# MRM1 (rRNA methyltransferase 1, mitochondrial) in Saccharomyces cerevisiae

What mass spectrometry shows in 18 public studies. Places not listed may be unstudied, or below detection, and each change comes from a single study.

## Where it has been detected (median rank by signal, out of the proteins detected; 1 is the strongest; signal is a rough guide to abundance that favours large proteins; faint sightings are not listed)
  cultured cells: no. 2200 of 3900 (15 studies, middle half 2000 to 2500)

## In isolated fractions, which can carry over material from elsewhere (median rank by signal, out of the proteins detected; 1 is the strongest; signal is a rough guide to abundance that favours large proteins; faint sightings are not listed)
  cultured cells, mitochondria: no. 1100 of 4100 (1 study)

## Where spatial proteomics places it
  mitochondrion: yeast cells

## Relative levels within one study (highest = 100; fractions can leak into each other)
  fractions of cultured cells: 3,000 g pellet 100, 1,000 g pellet 80, 6,000 g pellet 25

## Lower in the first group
  wild-type Saccharomyces cerevisiae cells grown in SCD medium; tunicamycin (4 h) vs untreated: 2× (n=4)
  wild-type Saccharomyces cerevisiae cells grown in SCD medium; tunicamycin (4 h) vs untreated, in rpn4 deletion cells: 1.7× (n=4)
  Saccharomyces cerevisiae cells grown in synthetic complete glucose medium; ups1Δ vs wild type: quantified only in wild type (n=4)

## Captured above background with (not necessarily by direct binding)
  anti-HA pull-downs from Saccharomyces cerevisiae cell lysates; HA-PUB1 WT pull-down vs background control pull-down: 3.9× (n=5)
  anti-FLAG pull-downs from Saccharomyces cerevisiae cells; FLAG-tagged Jlp2 pull-down vs HA-tagged Jlp2 control: 6.5× (n=4)